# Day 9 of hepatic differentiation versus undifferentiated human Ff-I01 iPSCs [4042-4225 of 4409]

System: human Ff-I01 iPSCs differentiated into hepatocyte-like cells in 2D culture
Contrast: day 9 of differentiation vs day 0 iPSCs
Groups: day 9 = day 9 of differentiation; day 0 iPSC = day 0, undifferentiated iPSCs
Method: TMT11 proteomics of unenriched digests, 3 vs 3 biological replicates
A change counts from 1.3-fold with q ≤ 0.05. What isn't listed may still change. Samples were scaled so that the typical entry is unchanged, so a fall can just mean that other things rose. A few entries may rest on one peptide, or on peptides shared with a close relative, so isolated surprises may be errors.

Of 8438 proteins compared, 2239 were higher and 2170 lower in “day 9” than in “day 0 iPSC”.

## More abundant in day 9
Gene,Accession,Protein,Factor,Replicates agreeing
DYNLL1,P63167,"Dynein light chain 1, cytoplasmic",1.5-fold,3/3
STK38,Q15208,Serine/threonine-protein kinase 38,1.5-fold,3/3
GCAT,O75600,"2-amino-3-ketobutyrate coenzyme A ligase, mitochondrial",1.5-fold,3/3
NKTR,P30414,NK-tumor recognition protein,1.5-fold,3/3
TRIM59,F5GZP3,Tripartite motif-containing protein 59,1.5-fold,3/3
YES1,J3QRU1,Non-specific protein-tyrosine kinase,1.5-fold,3/3
SYNGR2,O43760,Synaptogyrin-2,1.5-fold,3/3
GATD3,P0DPI2,"Glutamine amidotransferase-like class 1 domain-containing protein 3, mitochondrial",1.5-fold,3/3
FRMD4A,F8WAN4,FERM domain-containing protein 4A,1.5-fold,3/3
CTNND1,O60716,Catenin delta-1,1.5-fold,3/3
RING1,Q06587,E3 ubiquitin-protein ligase RING1,1.5-fold,3/3
PITPNM1,O00562,Membrane-associated phosphatidylinositol transfer protein 1,1.5-fold,3/3
RABAC1,M0R3D4,Prenylated Rab acceptor protein 1,1.5-fold,3/3
UBIAD1,Q9Y5Z9,UbiA prenyltransferase domain-containing protein 1,1.5-fold,3/3
DNAJB12,Q9NXW2,DnaJ homolog subfamily B member 12,1.5-fold,3/3
TPM3,P06753,Tropomyosin alpha-3 chain,1.5-fold,3/3
NHLRC3,Q5JS37,NHL repeat-containing protein 3,1.5-fold,3/3
RAB11FIP2,Q7L804,Rab11 family-interacting protein 2,1.5-fold,3/3
ASRGL1,Q7L266,Isoaspartyl peptidase/L-asparaginase,1.5-fold,3/3
LETM1,O95202,Mitochondrial proton/calcium exchanger protein,1.5-fold,3/3
ETFA,P13804,"Electron transfer flavoprotein subunit alpha, mitochondrial",1.5-fold,3/3
OSBPL8,Q9BZF1,Oxysterol-binding protein-related protein 8,1.5-fold,3/3
GORASP2,Q9H8Y8,Golgi reassembly-stacking protein 2,1.5-fold,3/3
TANC1,Q9C0D5,Protein TANC1,1.5-fold,3/3
TOMM5,Q8N4H5,Mitochondrial import receptor subunit TOM5 homolog,1.5-fold,3/3
ICAM1,P05362,Intercellular adhesion molecule 1,1.5-fold,3/3
RBMS1,B4DN88,"RNA-binding motif, single-stranded-interacting protein 1",1.5-fold,3/3
BCLAF1,Q9NYF8,Bcl-2-associated transcription factor 1,1.5-fold,3/3
ABHD17A,Q96GS6,Alpha/beta hydrolase domain-containing protein 17A,1.5-fold,3/3
PTGFRN,Q9P2B2,Prostaglandin F2 receptor negative regulator,1.5-fold,3/3
ATP9B,O43861,Probable phospholipid-transporting ATPase IIB,1.5-fold,3/3
FLII,Q13045,Protein flightless-1 homolog,1.5-fold,3/3
DNAJC19,Q96DA6,Mitochondrial import inner membrane translocase subunit TIM14,1.5-fold,3/3
TMF1,P82094,TATA element modulatory factor,1.5-fold,3/3
RAC1,P63000,Ras-related C3 botulinum toxin substrate 1,1.5-fold,3/3
PRSS8,Q16651,Prostasin,1.5-fold,3/3
OAT,P04181,"Ornithine aminotransferase, mitochondrial",1.5-fold,3/3
ATP6V1F,Q16864,V-type proton ATPase subunit F,1.5-fold,3/3
NUMB,P49757,Protein numb homolog,1.5-fold,3/3
ALG8,H0YDD3,"Probable dolichyl pyrophosphate Glc1Man9GlcNAc2 alpha-1,3-glucosyltransferase",1.5-fold,3/3
GANAB,Q14697,Neutral alpha-glucosidase AB,1.5-fold,3/3
HNRNPUL2,Q1KMD3,Heterogeneous nuclear ribonucleoprotein U-like protein 2,1.5-fold,3/3
TARDBP,Q13148,TAR DNA-binding protein 43,1.5-fold,3/3
SMARCA4,P51532,SWI/SNF-related matrix-associated actin-dependent regulator of chromatin subfamily A member 4,1.4-fold,3/3
PLEC,Q15149,Plectin,1.4-fold,3/3
CDKAL1,Q5VV42,Threonylcarbamoyladenosine tRNA methylthiotransferase,1.4-fold,3/3
TPM1,P09493,Tropomyosin alpha-1 chain,1.4-fold,3/3
ORC1,Q13415,Origin recognition complex subunit 1,1.4-fold,3/3
VWA5A,O00534,von Willebrand factor A domain-containing protein 5A,1.4-fold,3/3
CDK5RAP3,Q96JB5,CDK5 regulatory subunit-associated protein 3,1.4-fold,3/3
SLC12A4,Q9UP95,Solute carrier family 12 member 4,1.4-fold,3/3
CRAT,P43155,Carnitine O-acetyltransferase,1.4-fold,3/3
ADD1,P35611,Alpha-adducin,1.4-fold,3/3
CDC5L,Q99459,Cell division cycle 5-like protein,1.4-fold,3/3
COL6A2,P12110,Collagen alpha-2(VI) chain,1.4-fold,3/3
NFKB2,Q00653,Nuclear factor NF-kappa-B p100 subunit,1.4-fold,3/3
RCN2,Q14257,Reticulocalbin-2,1.4-fold,3/3
FIP1L1,Q6UN15,Pre-mRNA 3'-end-processing factor FIP1,1.4-fold,3/3
MED10,Q9BTT4,Mediator of RNA polymerase II transcription subunit 10,1.4-fold,3/3
GNB4,Q9HAV0,Guanine nucleotide-binding protein subunit beta-4,1.4-fold,3/3
RBBP6,Q7Z6E9,E3 ubiquitin-protein ligase RBBP6,1.4-fold,3/3
DHX16,O60231,Pre-mRNA-splicing factor ATP-dependent RNA helicase DHX16,1.4-fold,3/3
INTS10,Q9NVR2,Integrator complex subunit 10,1.4-fold,3/3
TMEM263,Q8WUH6,Transmembrane protein 263,1.4-fold,3/3
RAB4B,P61018,Ras-related protein Rab-4B,1.4-fold,3/3
APTX,Q7Z2E3,Aprataxin,1.4-fold,3/3
RASA2,Q15283,Ras GTPase-activating protein 2,1.4-fold,3/3
EPM2AIP1,Q7L775,EPM2A-interacting protein 1,1.4-fold,3/3
SDF4,Q9BRK5,45 kDa calcium-binding protein,1.4-fold,3/3
SRSF1,J3KTL2,Serine/arginine-rich splicing factor 1,1.4-fold,3/3
ATP5J2-PTCD1,G3V325,"Pentatricopeptide repeat-containing protein 1, mitochondrial",1.4-fold,3/3
WDR13,Q9H1Z4,WD repeat-containing protein 13,1.4-fold,3/3
GOLM1,Q8NBJ4,Golgi membrane protein 1,1.4-fold,3/3
ACOX1,Q15067,Peroxisomal acyl-coenzyme A oxidase 1,1.4-fold,3/3
JMJD6,B2WTI3,Bifunctional arginine demethylase and lysyl-hydroxylase JMJD6,1.4-fold,3/3
BRD4,O60885,Bromodomain-containing protein 4,1.4-fold,3/3
UBTD2,Q8WUN7,Ubiquitin domain-containing protein 2,1.4-fold,3/3
TOMM70,O94826,Mitochondrial import receptor subunit TOM70,1.4-fold,3/3
WDR55,Q9H6Y2,WD repeat-containing protein 55,1.4-fold,3/3
PDS5A,Q29RF7,Sister chromatid cohesion protein PDS5 homolog A,1.4-fold,3/3
KCTD10,Q9H3F6,BTB/POZ domain-containing adapter for CUL3-mediated RhoA degradation protein 3,1.4-fold,3/3
LRRC8A,Q8IWT6,Volume-regulated anion channel subunit LRRC8A,1.4-fold,3/3
NCOA5,Q9HCD5,Nuclear receptor coactivator 5,1.4-fold,3/3
RUFY2,Q8WXA3,RUN and FYVE domain-containing protein 2,1.4-fold,3/3
NONO,Q15233,Non-POU domain-containing octamer-binding protein,1.4-fold,3/3
TOX4,O94842,TOX high mobility group box family member 4,1.4-fold,3/3
RECQL5,O94762,ATP-dependent DNA helicase Q5,1.4-fold,3/3
CALCOCO1,Q9P1Z2,Calcium-binding and coiled-coil domain-containing protein 1,1.4-fold,3/3
RAB2B,Q8WUD1,Ras-related protein Rab-2B,1.4-fold,3/3
C3,P01024,Complement C3,1.4-fold,3/3
NAXD,Q8IW45,ATP-dependent (S)-NAD(P)H-hydrate dehydratase,1.4-fold,3/3
ITPR3,Q14573,"Inositol 1,4,5-trisphosphate-gated calcium channel ITPR3",1.4-fold,3/3

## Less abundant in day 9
Gene,Protein id,Name,Factor,Replicates agreeing
EMG1,Q92979,Ribosomal RNA small subunit methyltransferase NEP1,1.4-fold,3/3
IDI1,Q13907,Isopentenyl-diphosphate Delta-isomerase 1,1.4-fold,3/3
COA4,Q9NYJ1,"Cytochrome c oxidase assembly factor 4 homolog, mitochondrial",1.4-fold,3/3
KPNA3,O00505,Importin subunit alpha-4,1.4-fold,3/3
PGLS,O95336,6-phosphogluconolactonase,1.4-fold,3/3
CCDC50,Q8IVM0,Coiled-coil domain-containing protein 50,1.4-fold,3/3
MYL3,P08590,Myosin light chain 3,1.4-fold,3/3
GAK,O14976,Cyclin-G-associated kinase,1.4-fold,3/3
TUBGCP2,Q9BSJ2,Gamma-tubulin complex component 2,1.4-fold,3/3
EIF4ENIF1,Q9NRA8,Eukaryotic translation initiation factor 4E transporter,1.4-fold,3/3
PSMD3,O43242,26S proteasome non-ATPase regulatory subunit 3,1.4-fold,3/3
RPLP2,P05387,Large ribosomal subunit protein P2,1.4-fold,3/3
CRKL,P46109,Crk-like protein,1.4-fold,3/3
DPP9,Q86TI2,Dipeptidyl peptidase 9,1.4-fold,3/3
RPL10,P27635,Large ribosomal subunit protein uL16,1.4-fold,3/3
SEC13,P55735,Protein SEC13 homolog,1.4-fold,3/3
PRPF39,Q86UA1,Pre-mRNA-processing factor 39,1.4-fold,3/3
IKBKB,O14920,Inhibitor of nuclear factor kappa-B kinase subunit beta,1.4-fold,3/3
PEX19,P40855,Peroxisomal biogenesis factor 19,1.4-fold,3/3
UBR1,Q8IWV7,E3 ubiquitin-protein ligase UBR1,1.4-fold,3/3
EIF6,P56537,Eukaryotic translation initiation factor 6,1.4-fold,3/3
CEP97,E9PG22,Centrosomal protein of 97 kDa,1.4-fold,3/3
RPP30,P78346,Ribonuclease P protein subunit p30,1.4-fold,3/3
MTPAP,Q9NVV4,"Poly(A) RNA polymerase, mitochondrial",1.4-fold,3/3
WDFY2,Q96P53,WD repeat and FYVE domain-containing protein 2,1.4-fold,3/3
NIT2,Q9NQR4,Omega-amidase NIT2,1.4-fold,3/3
MAP3K20,Q9NYL2,Mitogen-activated protein kinase kinase kinase 20,1.4-fold,3/3
CYFIP2,E7EVJ5,Cytoplasmic FMR1-interacting protein 2,1.4-fold,3/3
GOT2,P00505,"Aspartate aminotransferase, mitochondrial",1.4-fold,3/3
CAB39,Q9Y376,Calcium-binding protein 39,1.4-fold,3/3
COPS7B,J3KQ34,COP9 signalosome complex subunit 7b,1.4-fold,3/3
GSR,P00390,"Glutathione reductase, mitochondrial",1.4-fold,3/3
MRTO4,Q9UKD2,mRNA turnover protein 4 homolog,1.4-fold,3/3
KCT2,Q8NC54,Keratinocyte-associated transmembrane protein 2,1.4-fold,3/3
NRBF2,Q96F24,Nuclear receptor-binding factor 2,1.4-fold,3/3
RPL37A,C9J4Z3,60S ribosomal protein L37a,1.4-fold,3/3
RTTN,Q86VV8,Rotatin,1.4-fold,3/3
ARHGAP17,Q68EM7,Rho GTPase-activating protein 17,1.4-fold,3/3
XRCC6,P12956,X-ray repair cross-complementing protein 6,1.4-fold,3/3
PPP1R7,Q15435,Protein phosphatase 1 regulatory subunit 7,1.4-fold,3/3
BTAF1,O14981,TATA-binding protein-associated factor 172,1.4-fold,3/3
GRB10,Q13322,Growth factor receptor-bound protein 10,1.4-fold,3/3
RPL32,D3YTB1,60S ribosomal protein L32,1.4-fold,3/3
VCPIP1,Q96JH7,Deubiquitinating protein VCPIP1,1.4-fold,3/3
AAAS,Q9NRG9,Aladin,1.4-fold,3/3
RNF214,Q8ND24,RING finger protein 214,1.4-fold,3/3
SPAG9,O60271,C-Jun-amino-terminal kinase-interacting protein 4,1.4-fold,3/3
SARDH,Q9UL12,"Sarcosine dehydrogenase, mitochondrial",1.4-fold,3/3
COPS4,Q9BT78,COP9 signalosome complex subunit 4,1.4-fold,3/3
PDCD10,C9J5C3,Programmed cell death protein 10,1.4-fold,3/3
AKT2,M0R0P9,non-specific serine/threonine protein kinase,1.4-fold,3/3
FLAD1,Q8NFF5,FAD synthase,1.4-fold,3/3
MAP1LC3A,Q9H492,Microtubule-associated protein 1 light chain 3 alpha,1.4-fold,3/3
FASTKD2,Q9NYY8,"FAST kinase domain-containing protein 2, mitochondrial",1.4-fold,3/3
HEATR1,Q9H583,HEAT repeat-containing protein 1,1.4-fold,3/3
MYO5A,F8WE88,Unconventional myosin-Va,1.4-fold,3/3
RPS18,P62269,Small ribosomal subunit protein uS13,1.4-fold,3/3
DSTN,P60981,Destrin,1.4-fold,3/3
GOLPH3L,Q9H4A5,Golgi phosphoprotein 3-like,1.4-fold,3/3
ACTN1,P12814,Alpha-actinin-1,1.4-fold,3/3
KATNAL1,Q9BW62,Katanin p60 ATPase-containing subunit A-like 1,1.4-fold,3/3
PSMA4,P25789,Proteasome subunit alpha type-4,1.4-fold,3/3
SNAP29,O95721,Synaptosomal-associated protein 29,1.4-fold,3/3
HDHD5,Q9BXW7,Haloacid dehalogenase-like hydrolase domain-containing 5,1.4-fold,3/3
RABGAP1L,Q5R372,Rab GTPase-activating protein 1-like,1.4-fold,3/3
ANP32A,P39687,Acidic leucine-rich nuclear phosphoprotein 32 family member A,1.4-fold,3/3
PSMC5,P62195,26S proteasome regulatory subunit 8,1.4-fold,3/3
PPP1R12B,F8W8M3,Protein phosphatase 1 regulatory subunit 12B,1.4-fold,3/3
GPX4,K7ERP4,Glutathione peroxidase,1.4-fold,3/3
PHF6,Q8IWS0,PHD finger protein 6,1.4-fold,3/3
USP7,Q93009,Ubiquitin carboxyl-terminal hydrolase 7,1.4-fold,3/3
RPS28,P62857,Small ribosomal subunit protein eS28,1.4-fold,3/3
QRSL1,Q9H0R6,"Glutamyl-tRNA(Gln) amidotransferase subunit A, mitochondrial",1.4-fold,3/3
TAB2,Q9NYJ8,TGF-beta-activated kinase 1 and MAP3K7-binding protein 2,1.4-fold,3/3
RB1,P06400,Retinoblastoma-associated protein,1.4-fold,3/3
MAGED2,Q9UNF1,Melanoma-associated antigen D2,1.4-fold,3/3
UBXN6,Q9BZV1,UBX domain-containing protein 6,1.4-fold,3/3
SHPK,Q9UHJ6,Sedoheptulokinase,1.4-fold,3/3
ABCF2,Q9UG63,ATP-binding cassette sub-family F member 2,1.4-fold,3/3
SH3KBP1,Q5JPT2,SH3 domain-containing kinase-binding protein 1,1.4-fold,3/3
NPM3,O75607,Nucleoplasmin-3,1.4-fold,3/3
CBX5,P45973,Chromobox protein homolog 5,1.4-fold,3/3
POLR1G,O15446,DNA-directed RNA polymerase I subunit RPA34,1.4-fold,3/3
CAPZA2,P47755,F-actin-capping protein subunit alpha-2,1.4-fold,3/3
COL1A1,P02452,Collagen alpha-1(I) chain,1.4-fold,3/3
DYNLRB1,Q9NP97,Dynein light chain roadblock-type 1,1.4-fold,3/3
WDR41,Q9HAD4,WD repeat-containing protein 41,1.4-fold,3/3
CCT6A,P40227,T-complex protein 1 subunit zeta,1.4-fold,3/3
PPP1R21,Q6ZMI0,Protein phosphatase 1 regulatory subunit 21,1.4-fold,3/3
HSF1,Q00613,Heat shock factor protein 1,1.4-fold,3/3
TRIM32,Q13049,E3 ubiquitin-protein ligase TRIM32,1.4-fold,3/3
NTMT1,Q9BV86,N-terminal Xaa-Pro-Lys N-methyltransferase 1,1.4-fold,3/3